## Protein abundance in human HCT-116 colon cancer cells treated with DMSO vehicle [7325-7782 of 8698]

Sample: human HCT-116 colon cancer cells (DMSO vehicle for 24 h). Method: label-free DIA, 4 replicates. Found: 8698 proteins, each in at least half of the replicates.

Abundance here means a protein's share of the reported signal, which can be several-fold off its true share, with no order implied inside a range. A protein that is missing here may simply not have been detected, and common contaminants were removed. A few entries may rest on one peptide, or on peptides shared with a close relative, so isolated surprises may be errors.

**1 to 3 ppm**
gene,description
AASS,"Alpha-aminoadipic semialdehyde synthase, mitochondrial"
ABAT,"4-aminobutyrate aminotransferase, mitochondrial"
ABCC5,ATP-binding cassette sub-family C member 5
ABHD4,(Lyso)-N-acylphosphatidylethanolamine lipase
ADCK5,Uncharacterized aarF domain-containing protein kinase 5
ADGRL1,Adhesion G protein-coupled receptor L1
ADSS1,Adenylosuccinate synthetase isozyme 1
AFF1,AF4/FMR2 family member 1
AKIP1,A-kinase-interacting protein 1
AKR1C3,Aldo-keto reductase family 1 member C3
ALG12,"Dol-P-Man:Man(7)GlcNAc(2)-PP-Dol alpha-1,6-mannosyltransferase"
ALMS1,Centrosome-associated protein ALMS1
ALS2CL,ALS2 C-terminal-like protein
ANGEL2,Protein angel homolog 2
ANKRD13C,Ankyrin repeat domain-containing protein 13C
ANKRD46,Ankyrin repeat domain-containing protein 46
ANO10,Anoctamin-10
APOL2,Apolipoprotein L2
APPBP2,Amyloid protein-binding protein 2
ARG2,"Arginase-2, mitochondrial"
ARHGAP23,Rho GTPase-activating protein 23
ARHGEF26,Rho guanine nucleotide exchange factor 26
ARHGEF3,Rho guanine nucleotide exchange factor 3
ARHGEF39,Rho guanine nucleotide exchange factor 39
ARHGEF40,Rho guanine nucleotide exchange factor 40
ARL14EP,ARL14 effector protein
ARMC7,Armadillo repeat-containing protein 7
ARSB,Arylsulfatase B
ASIC1,Acid-sensing ion channel 1
ATAD5,ATPase family AAA domain-containing protein 5
ATG4C,Cysteine protease ATG4C
ATP7A,Copper-transporting ATPase 1
ATP9A,Probable phospholipid-transporting ATPase IIA
ATXN7,Ataxin-7
ATXN7L3,Ataxin-7-like protein 3
AXIN1,Axin-1
B3GALT6,"Beta-1,3-galactosyltransferase 6"
BCL3,B-cell lymphoma 3 protein
BCORL1,BCL-6 corepressor-like protein 1
BLZF1,Golgin-45
BRD9,Bromodomain-containing protein 9
BRWD1,Bromodomain and WD repeat-containing protein 1
BTBD1,BTB/POZ domain-containing protein 1
BTBD9,BTB/POZ domain-containing protein 9
C18orf21,UPF0711 protein C18orf21
C1orf50,Uncharacterized protein C1orf50
C2orf72,Uncharacterized protein C2orf72
C9orf72,Guanine nucleotide exchange factor C9orf72
CABLES2,CDK5 and ABL1 enzyme substrate 2
CACNA2D2,Voltage-dependent calcium channel subunit alpha-2/delta-2
CAMKK1,Calcium/calmodulin-dependent protein kinase kinase 1
CASP8AP2,CASP8-associated protein 2
CASZ1,Zinc finger protein castor homolog 1
CBLB,E3 ubiquitin-protein ligase CBL-B
CCDC127,Coiled-coil domain-containing protein 127
CCDC88C,Protein Daple
CCDC90B,"Coiled-coil domain-containing protein 90B, mitochondrial"
CCDC91,Coiled-coil domain-containing protein 91
CCM2,Cerebral cavernous malformations 2 protein
CDC42EP3,Cdc42 effector protein 3
CDK17,Cyclin-dependent kinase 17
CDS1,Phosphatidate cytidylyltransferase 1
CENPE,Centromere-associated protein E
CENPL,Centromere protein L
CENPN,Centromere protein N
CENPT,Centromere protein T
CERCAM,Inactive glycosyltransferase 25 family member 3
CES2,Cocaine esterase
CFAP410,Cilia- and flagella-associated protein 410
CHML,Rab proteins geranylgeranyltransferase component A 2
CHST3,Carbohydrate sulfotransferase 3
CHST7,Carbohydrate sulfotransferase 7
CISD3,"CDGSH iron-sulfur domain-containing protein 3, mitochondrial"
CLGN,Calmegin
CLSTN1,Calsyntenin-1
CMIP,C-Maf-inducing protein
CMTM3,CKLF-like MARVEL transmembrane domain-containing protein 3
COBLL1,Cordon-bleu protein-like 1
CPA4,Carboxypeptidase A4
CR2,Complement receptor type 2
CRACR2A,EF-hand calcium-binding domain-containing protein 4B
CRLF1,Cytokine receptor-like factor 1
DAP,Death-associated protein 1
DCAF12,DDB1- and CUL4-associated factor 12
DCAF4,DDB1- and CUL4-associated factor 4
DCLRE1C,Protein artemis
DCP2,m7GpppN-mRNA hydrolase
DDHD2/SEC23IP,Triacylglycerol hydrolase DDHD2
DDX60,Probable ATP-dependent RNA helicase DDX60
DEDD,Death effector domain-containing protein
DEF8,Differentially expressed in FDCP 8 homolog
DENND1A,DENN domain-containing protein 1A
DENND5B,DENN domain-containing protein 5B
DGKE,Diacylglycerol kinase epsilon
DHRS13,Dehydrogenase/reductase SDR family member 13
DIP2C,Disco-interacting protein 2 homolog C
DMAC1,Distal membrane-arm assembly complex protein 1
DNAJB2,DnaJ homolog subfamily B member 2
DNAJC30,"DnaJ homolog subfamily C member 30, mitochondrial"
DOT1L,"Histone-lysine N-methyltransferase, H3 lysine-79 specific"
E2F3,Transcription factor E2F3
EGR1,Early growth response protein 1
EIF4E3,Eukaryotic translation initiation factor 4E type 3
ELAC1,Zinc phosphodiesterase ELAC protein 1
ELK1,ETS domain-containing protein Elk-1
ENOX2,Ecto-NOX disulfide-thiol exchanger 2
EPB41L4B,Band 4.1-like protein 4B
EPHB3/EPHB4,Ephrin type-B receptor 3
EPOP,Elongin BC and Polycomb repressive complex 2-associated protein
ESCO1,N-acetyltransferase ESCO1
ESRRA,Steroid hormone receptor ERR1
ETV3,ETS translocation variant 3
EVI5,Ecotropic viral integration site 5 protein homolog
EXOC6/EXOC6B,Exocyst complex component 6
F2RL1,Proteinase-activated receptor 2
FAAP20,Fanconi anemia core complex-associated protein 20
FADS3,Fatty acid desaturase 3
FAM185A,Protein FAM185A
FAM89B,Leucine repeat adapter protein 25
FBXO17,F-box only protein 17
FBXO31,F-box only protein 31
FBXO46,F-box only protein 46
FBXW5,F-box/WD repeat-containing protein 5
FHL3,Four and a half LIM domains protein 3
FKBP1B,Peptidyl-prolyl cis-trans isomerase FKBP1B
FNIP1,Folliculin-interacting protein 1
FOSL2,Fos-related antigen 2
FOXRED2,FAD-dependent oxidoreductase domain-containing protein 2
FRMD6,FERM domain-containing protein 6
FRRS1,Ferric-chelate reductase 1
FRS2,Fibroblast growth factor receptor substrate 2
FUT11,GDP-fucose protein O-fucosyltransferase 4
FZD3,Frizzled-3
FZD7/FZD2,Frizzled-7
FZR1,Fizzy-related protein homolog
G2E3,G2/M phase-specific E3 ubiquitin-protein ligase
GALNT10,Polypeptide N-acetylgalactosaminyltransferase 10
GALNT18,Polypeptide N-acetylgalactosaminyltransferase 18
GAREM1,GRB2-associated and regulator of MAPK protein 1
GAS2L1,GAS2-like protein 1
GBA2,Non-lysosomal glucosylceramidase
GGT7,Glutathione hydrolase 7
GLDC,"Glycine dehydrogenase (decarboxylating), mitochondrial"
GPBP1,Vasculin
GPN2,GPN-loop GTPase 2
HDAC7,Histone deacetylase 7
HEATR5A,HEAT repeat-containing protein 5A
HECW1,E3 ubiquitin-protein ligase HECW1
HIGD2A,"HIG1 domain family member 2A, mitochondrial"
HMGCR,3-hydroxy-3-methylglutaryl-coenzyme A reductase
HMGN1,Non-histone chromosomal protein HMG-14
HOMER2,Homer protein homolog 2
HROB,Homologous recombination OB-fold protein
ICE2,Little elongation complex subunit 2
IFIT1,Antiviral innate immune response effector IFIT1
IFT20,Intraflagellar transport protein 20 homolog
INAVA,Innate immunity activator protein
INO80B,INO80 complex subunit B
INPP5A,Inositol polyphosphate-5-phosphatase A
INPP5J,"Phosphatidylinositol 4,5-bisphosphate 5-phosphatase A"
IP6K1,Inositol hexakisphosphate kinase 1
IRF6,Interferon regulatory factor 6
ITGA7,Integrin alpha-7
ITM2B,Integral membrane protein 2B
ITPR1,"Inositol 1,4,5-trisphosphate-gated calcium channel ITPR1"
JMJD4,2-oxoglutarate and iron-dependent oxygenase JMJD4
KCNAB2,Voltage-gated potassium channel subunit beta-2
KCTD12,BTB/POZ domain-containing protein KCTD12
KDELR3,ER lumen protein-retaining receptor 3
KDM5B,Lysine-specific demethylase 5B
KDM6A,Lysine-specific demethylase 6A
KIF13A/KIF13B,Kinesin-like protein KIF13A
KIF5A,Kinesin heavy chain isoform 5A
KLHDC2,Kelch domain-containing protein 2
KLHL18,Kelch-like protein 18
KLHL20,Kelch-like protein 20
KLHL21,Kelch-like protein 21
KLHL25,Kelch-like protein 25
KRIT1,Krev interaction trapped protein 1
KSR1,Kinase suppressor of Ras 1
LAMA5,Laminin subunit alpha-5
LAMC2,Laminin subunit gamma-2
LIAT1,Protein LIAT1
LIMD2/LIMA1,LIM domain-containing protein 2
LIPE,Hormone-sensitive lipase
LMCD1,LIM and cysteine-rich domains protein 1
LMF1,Lipase maturation factor 1
LRFN1,Leucine-rich repeat and fibronectin type III domain-containing protein 1
LRRC28,Leucine-rich repeat-containing protein 28
LRRC45,Leucine-rich repeat-containing protein 45
MACIR,Macrophage immunometabolism regulator
MACO1,Macoilin
MANEAL,"Glycoprotein endo-alpha-1,2-mannosidase-like protein"
MAPK7,Mitogen-activated protein kinase 7
MARCHF7,E3 ubiquitin-protein ligase MARCHF7
MAST2,Microtubule-associated serine/threonine-protein kinase 2
MB21D2,Nucleotidyltransferase MB21D2
MBD4,Methyl-CpG-binding domain protein 4
MCL1,Induced myeloid leukemia cell differentiation protein Mcl-1
MDK,Midkine
MED19,Mediator of RNA polymerase II transcription subunit 19
MED7,Mediator of RNA polymerase II transcription subunit 7
MEGF9,Multiple epidermal growth factor-like domains protein 9
MEX3A/MEX3C/MEX3D,RNA-binding protein MEX3A
MFSD5,Molybdate-anion transporter
MFSD6,Major facilitator superfamily domain-containing protein 6
MFSD8,Major facilitator superfamily domain-containing protein 8
MICOS13,MICOS complex subunit MIC13
MLPH,Melanophilin
MMAA,"Methylmalonic aciduria type A protein, mitochondrial"
MMACHC,Cyanocobalamin reductase / alkylcobalamin dealkylase
MOB3A,MOB kinase activator 3A
MOSPD1,Motile sperm domain-containing protein 1
MPLKIP,M-phase-specific PLK1-interacting protein
MRNIP,MRN complex-interacting protein
MSH3,DNA mismatch repair protein Msh3
MSL3B,MSL complex subunit 3B
MTHFR,Methylenetetrahydrofolate reductase (NADPH)
MTIF3,"Translation initiation factor IF-3, mitochondrial"
MTRR,Methionine synthase reductase
MYBL2,Myb-related protein B
MYRF,Myelin regulatory factor
N4BP2,NEDD4-binding protein 2
NABP1/NABP2,SOSS complex subunit B2
NAGS,"N-acetylglutamate synthase, mitochondrial"
NCOA6,Nuclear receptor coactivator 6
NCOR1,Nuclear receptor corepressor 1
NDRG4,Protein NDRG4
NEU3,Sialidase-3
NMNAT3,Nicotinamide/nicotinic acid mononucleotide adenylyltransferase 3
NPEPL1,Probable aminopeptidase NPEPL1
NR2C1,Nuclear receptor subfamily 2 group C member 1
NSUN3,"tRNA (cytosine(34)-C(5))-methyltransferase, mitochondrial"
NUDT18,8-oxo-dGDP phosphatase NUDT18
NUDT22,Uridine diphosphate glucose pyrophosphatase NUDT22
NUDT6,Nucleoside diphosphate-linked moiety X motif 6
OAF,Out at first protein homolog
OGFRL1,Opioid growth factor receptor-like protein 1
OGG1,N-glycosylase/DNA lyase
OSMR,Oncostatin-M-specific receptor subunit beta
OTUD3,OTU domain-containing protein 3
PACSIN1,Protein kinase C and casein kinase substrate in neurons protein 1
PALM3,Paralemmin-3
PCSK9,Proprotein convertase subtilisin/kexin type 9
PDCD7,Programmed cell death protein 7
PEX2,Peroxisome biogenesis factor 2
PGGHG,Protein-glucosylgalactosylhydroxylysine glucosidase
PHC1,Polyhomeotic-like protein 1
PHF12,PHD finger protein 12
PHF13,PHD finger protein 13
PHF20,PHD finger protein 20
PIGBOS1,Protein PIGBOS1
PIGX,"GPI alpha-1,4-mannosyltransferase I, stabilizing subunit"
PIP4P2,"Type 2 phosphatidylinositol 4,5-bisphosphate 4-phosphatase"
PLA2G6,85/88 kDa calcium-independent phospholipase A2
PLCL2,Inactive phospholipase C-like protein 2
PLD6,Mitochondrial cardiolipin hydrolase
PLEKHA2,Pleckstrin homology domain-containing family A member 2
PLEKHA3,Pleckstrin homology domain-containing family A member 3
PLEKHA6,Pleckstrin homology domain-containing family A member 6
PLEKHB2,Pleckstrin homology domain-containing family B member 2
PLEKHG4,Puratrophin-1
PLEKHJ1,Pleckstrin homology domain-containing family J member 1
PLGRKT,Plasminogen receptor (KT)
POLK,DNA polymerase kappa
PPM1L,Protein phosphatase 1L
PPP1R13B,Apoptosis-stimulating of p53 protein 1
PPP1R15B,Protein phosphatase 1 regulatory subunit 15B
PPP1R37,Protein phosphatase 1 regulatory subunit 37
PPP2R3C,Serine/threonine-protein phosphatase 2A regulatory subunit B'' subunit gamma
PPRC1,Peroxisome proliferator-activated receptor gamma coactivator-related protein 1
PRELID3B,PRELI domain containing protein 3B
PRICKLE3,Prickle planar cell polarity protein 3
PRKCE,Protein kinase C epsilon type
PRKX,cAMP-dependent protein kinase catalytic subunit PRKX
PROS1,Vitamin K-dependent protein S
PTOV1,Prostate tumor-overexpressed gene 1 protein
PTPN14,Tyrosine-protein phosphatase non-receptor type 14
PTPRU,Receptor-type tyrosine-protein phosphatase U
PXYLP1,2-phosphoxylose phosphatase 1
Q8N1Y9,Putative uncharacterized protein FLJ37218
R3HCC1L,Coiled-coil domain-containing protein R3HCC1L
RAB11FIP2,Rab11 family-interacting protein 2
RAB17,Ras-related protein Rab-17
RAB19,Ras-related protein Rab-19
RAD51D,DNA repair protein RAD51 homolog 4
RALGAPA2,Ral GTPase-activating protein subunit alpha-2
RALGPS2,Ras-specific guanine nucleotide-releasing factor RalGPS2
RAPGEF1,Rap guanine nucleotide exchange factor 1
RAPGEF2,Rap guanine nucleotide exchange factor 2
RASA2,Ras GTPase-activating protein 2
RASAL1,RasGAP-activating-like protein 1
RBKS,Ribokinase
RCHY1,RING finger and CHY zinc finger domain-containing protein 1
RELB,Transcription factor RelB
RELL1,RELT-like protein 1
RELT,Tumor necrosis factor receptor superfamily member 19L
REST,RE1-silencing transcription factor
RGPD1/RGPD2,RANBP2-like and GRIP domain-containing protein 1
RGS12,Regulator of G-protein signaling 12
RHOB,Rho-related GTP-binding protein RhoB
RIC8B,Chaperone Ric-8B
RNASEL,2-5A-dependent ribonuclease
RNF121,E3 ubiquitin ligase RNF121
RNF145,RING finger protein 145
RNF167,E3 ubiquitin-protein ligase RNF167
RNF216,E3 ubiquitin-protein ligase RNF216
RNF4,E3 ubiquitin-protein ligase RNF4
RNPC3,RNA-binding region-containing protein 3
ROR1,Inactive tyrosine-protein kinase transmembrane receptor ROR1
RTN2,Reticulon-2
RTN4RL2,Reticulon-4 receptor-like 2
RUNDC1,RUN domain-containing protein 1
S100P,Protein S100-P
SCNM1,Sodium channel modifier 1
SCOC,Short coiled-coil protein
SEPSECS,O-phosphoseryl-tRNA(Sec) selenium transferase
SETD5,Histone-lysine N-methyltransferase SETD5
SGMS2,Phosphatidylcholine:ceramide cholinephosphotransferase 2
SGO1,Shugoshin 1
SGSM3,Small G protein signaling modulator 3
SH2B2,SH2B adapter protein 2
SH2D5,SH2 domain-containing protein 5
SH3BP5,SH3 domain-binding protein 5
SH3D19,SH3 domain-containing protein 19
SHANK2,SH3 and multiple ankyrin repeat domains protein 2
SHB,SH2 domain-containing adapter protein B
SHROOM3,Protein Shroom3
SLC12A8,Solute carrier family 12 member 8
SLC12A9,Solute carrier family 12 member 9
SLC1A4,Neutral amino acid transporter A
SLC25A23,Mitochondrial adenyl nucleotide antiporter SLC25A23
SLC25A28,Mitoferrin-2
SLC25A46,Mitochondrial outer membrane protein SLC25A46
SLC26A6,Solute carrier family 26 member 6
SLC35B4,Nucleotide sugar transporter SLC35B4
SLC38A7,Sodium-coupled neutral amino acid transporter 7
SLC46A1,Proton-coupled folate transporter
SLC52A2,"Solute carrier family 52, riboflavin transporter, member 2"
SLC6A8,Sodium- and chloride-dependent creatine transporter 1
SNX10,Sorting nexin-10
SNX13,Sorting nexin-13
SNX14,Sorting nexin-14
SNX19,Sorting nexin-19
SORBS1,Sorbin and SH3 domain-containing protein 1
SP110,Sp110 nuclear body protein
SPG11,Spatacsin
SRCIN1,SRC kinase signaling inhibitor 1
STIL,SCL-interrupting locus protein
STMN2,Stathmin-2
STX2,Syntaxin-2
SYBU,Syntabulin
SYK,Tyrosine-protein kinase SYK
SYNE3,Nesprin-3
SYTL3,Synaptotagmin-like protein 3
TAF13,Transcription initiation factor TFIID subunit 13
TAF1D,TATA box-binding protein-associated factor RNA polymerase I subunit D
TAF9B,Transcription initiation factor TFIID subunit 9B
TBC1D30,TBC1 domain family member 30
TBC1D31,TBC1 domain family member 31
TBCK,TBC domain-containing protein kinase-like protein
TCEANC2,Transcription elongation factor A N-terminal and central domain-containing protein 2
TDG,G/T mismatch-specific thymine DNA glycosylase
TFCP2L1,Transcription factor CP2-like protein 1
TGDS,"dTDP-D-glucose 4,6-dehydratase"
TGOLN2,Trans-Golgi network integral membrane protein 2
THUMPD2,U6 snRNA (guanine-N(2))-methyltransferase THUMPD2
TICRR,Treslin
TIGD5,Tigger transposable element-derived protein 5
TLN2,Talin-2
TMBIM6,Bax inhibitor 1
TMC4,Voltage-gated chloride channel TMC4
TMCO6,Transmembrane and coiled-coil domain-containing protein 6
TMEM101,Transmembrane protein 101
TMEM135,Transmembrane protein 135
TMEM17,Transmembrane protein 17
TMEM183A,Transmembrane protein 183A
TMEM200A,Transmembrane protein 200A
TMEM230,Transmembrane protein 230
TMEM243,Transmembrane protein 243
TMEM39B,Transmembrane protein 39B
TMEM67,Meckelin
TMPPE,Transmembrane protein with metallophosphoesterase domain
TNK2,Activated CDC42 kinase 1
TNKS,Poly [ADP-ribose] polymerase tankyrase-1
TNS4,Tensin-4
TOM1L2,TOM1-like protein 2
TOP1MT,"DNA topoisomerase I, mitochondrial"
TOR2A,Torsin-2A
TOX2,TOX high mobility group box family member 2
TRAF3IP2,E3 ubiquitin ligase TRAF3IP2
TRAF4,TNF receptor-associated factor 4
TRAIP,E3 ubiquitin-protein ligase TRAIP
TRMT11,tRNA (guanine(10)-N(2))-methyltransferase TRMT11
TROAP,Tastin
TSKU,Tsukushi
TTC39B,Tetratricopeptide repeat protein 39B
TTC7A,Tetratricopeptide repeat protein 7A
TTC8,Tetratricopeptide repeat protein 8
TULP3,Tubby-related protein 3
UBL3,Ubiquitin-like protein 3
UBTD1,Ubiquitin domain-containing protein 1
UBXN2B,UBX domain-containing protein 2B
UGCG,Ceramide glucosyltransferase
ULBP3,UL16-binding protein 3
ULK1,Serine/threonine-protein kinase ULK1
USP31,Ubiquitin carboxyl-terminal hydrolase 31
UVRAG,UV radiation resistance-associated gene protein
VGF,Neurosecretory protein VGF
WASH3P/WASH2P,Putative WAS protein family homolog 3
WDR19,WD repeat-containing protein 19
WDSUB1,"WD repeat, SAM and U-box domain-containing protein 1"
WNT16,Protein Wnt-16
XPR1,Solute carrier family 53 member 1
ZBED4,Zinc finger BED domain-containing protein 4
ZBTB44,Zinc finger and BTB domain-containing protein 44
ZBTB48,Zinc finger and BTB domain-containing protein 48
ZC3H10,Zinc finger CCCH domain-containing protein 10
ZC3H3,Zinc finger CCCH domain-containing protein 3
ZCCHC7,Zinc finger CCHC domain-containing protein 7
ZDHHC7,Palmitoyltransferase ZDHHC7
ZFYVE26,Zinc finger FYVE domain-containing protein 26
ZHX1-C8orf76/C8orf76,"Zinc fingers and homeoboxes protein 1, isoform 2"
ZHX2,Zinc fingers and homeoboxes protein 2
ZKSCAN8,Zinc finger protein with KRAB and SCAN domains 8
ZNF106,Zinc finger protein 106
ZNF114,Zinc finger protein 114
ZNF131,Zinc finger protein 131
ZNF16,Zinc finger protein 16
ZNF184,Zinc finger protein 184
ZNF22,Zinc finger protein 22
ZNF264/ZNF460,Zinc finger protein 264
ZNF267,Zinc finger protein 267
ZNF275,Zinc finger protein 275
ZNF316,Zinc finger protein 316
ZNF317,Zinc finger protein 317
ZNF318,Zinc finger protein 318
ZNF395,Zinc finger protein 395
ZNF407,Zinc finger protein 407
ZNF408,Zinc finger protein 408
ZNF414,Zinc finger protein 414
ZNF462,Zinc finger protein 462
ZNF518B,Zinc finger protein 518B
ZNF552,Zinc finger protein 552
ZNF580,Zinc finger protein 580
ZNF581,Zinc finger protein 581
ZNF627,Zinc finger protein 627
ZNF639,Zinc finger protein 639
ZNF646,Zinc finger protein 646
ZNF672,Zinc finger protein 672
ZNF689,Zinc finger protein 689
ZNF724,Zinc finger protein 724
ZNF771,Zinc finger protein 771
ZNF777,Zinc finger protein 777
ZNF791,Zinc finger protein 791
ZRANB3,DNA annealing helicase and endonuclease ZRANB3
ZSCAN21,Zinc finger and SCAN domain-containing protein 21
ZSCAN26,Zinc finger and SCAN domain-containing protein 26